Xenopus tropicalis copb1 Coatomer subunit beta

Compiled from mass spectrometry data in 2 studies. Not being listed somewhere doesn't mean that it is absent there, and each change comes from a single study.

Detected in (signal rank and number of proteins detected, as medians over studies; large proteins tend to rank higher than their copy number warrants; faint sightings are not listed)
  back skin	#91 of 2100 (1 study)
  toe tip with claw	#410 of 2100 (1 study)
  toe tip	#550 of 2300 (1 study)

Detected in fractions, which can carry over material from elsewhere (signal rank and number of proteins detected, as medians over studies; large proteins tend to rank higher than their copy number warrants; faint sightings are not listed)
  skin, stratum corneum	#260 of 1200 (1 study)